== Naturally occurring peptides in human urine from healthy adults and adults with chronic kidney disease ==

Urine from healthy volunteers and patients with chronic kidney disease was diluted, passed through a 20 kDa cut-off filter to remove intact large proteins, desalted and analysed by capillary electrophoresis coupled to tandem mass spectrometry. No protease was added, so the peptides detected are fragments produced naturally in the body and the urinary tract. Each is assigned to the protein it came from, and the original study searched these fragments for O-linked sugar chains.

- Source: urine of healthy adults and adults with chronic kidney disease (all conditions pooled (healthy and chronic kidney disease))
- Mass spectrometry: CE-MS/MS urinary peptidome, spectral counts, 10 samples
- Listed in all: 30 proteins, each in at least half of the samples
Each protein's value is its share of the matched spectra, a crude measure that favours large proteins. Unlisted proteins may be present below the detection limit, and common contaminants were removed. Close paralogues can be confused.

ALB (Albumin) [P02768]: 30%; UMOD (Uromodulin) [P07911]: 26%; SERPINA1 (Alpha-1-antitrypsin) [P01009]: 18%, found in 9 of 10; FGA (Fibrinogen alpha chain) [P02671]: 7.2%; HBB (Hemoglobin subunit beta) [P68871]: 3%, found in 8 of 10; A1BG (Alpha-1B-glycoprotein) [P04217]: 1.6%, found in 6 of 10; HBA1 (Hemoglobin subunit alpha) [P69905]: 1.5%, found in 9 of 10; APOA1 (Apolipoprotein A-I) [P02647]: 1.1%, found in 6 of 10; AHSG (Alpha-2-HS-glycoprotein) [P02765]: 0.94%, found in 7 of 10; PTGDS (Prostaglandin-H2 D-isomerase) [P41222]: 0.82%, found in 6 of 10; KNG1 (Kininogen-1) [P01042]: 0.8%, found in 5 of 10; CLU (Clusterin) [P10909]: 0.7%, found in 8 of 10; H1-4 (Histone H1.4) [P10412]: 0.48%, found in 9 of 10; COL3A1 (Collagen alpha-1(III) chain) [P02461]: 0.45%, found in 8 of 10; COL18A1 (Collagen alpha-1(XVIII) chain) [P39060]: 0.41%, found in 7 of 10; H2BC11 (Histone H2B type 1-J) [P06899]: 0.32%, found in 9 of 10; CD99 (CD99 antigen) [P14209]: 0.32%, found in 6 of 10; LMAN2 (Vesicular integral-membrane protein VIP36) [Q12907]: 0.29%, found in 5 of 10; B2M (Beta-2-microglobulin) [P61769]: 0.24%, found in 6 of 10; PCSK1N (ProSAAS) [Q9UHG2]: 0.24%, found in 6 of 10; SPP1 (Osteopontin) [P10451]: 0.23%, found in 5 of 10; FGB (Fibrinogen beta chain) [P02675]: 0.18%, found in 7 of 10; COL1A1 (Collagen alpha-1(I) chain) [P02452]: 0.18%, found in 7 of 10; H1-5 (Histone H1.5) [P16401]: 0.16%, found in 7 of 10; SECTM1 (Secreted and transmembrane protein 1) [Q8WVN6]: 0.14%, found in 5 of 10; PLIN4 (Perilipin-4) [Q96Q06]: 0.13%, found in 6 of 10; PIGR (Polymeric immunoglobulin receptor) [P01833]: 0.12%, found in 5 of 10.
H2BC9 (Histone H2B type 1-H) [Q93079]: 0.096%, found in 6 of 10; H2BC5 (Histone H2B type 1-D) [P58876]: 0.072%, found in 6 of 10; XG (Glycoprotein Xg) [P55808]: 0.065%, found in 5 of 10.

Fragments of albumin, uromodulin (the main protein made by the kidney tubule) and alpha-1-antitrypsin dominate, followed by fibrinogen alpha chain and haemoglobin. The values are each protein's share of all identified peptide spectra, so they show how often fragments from each protein were identified in the low-molecular-weight filtrate. They are not amounts, and they do not measure the intact proteins in urine.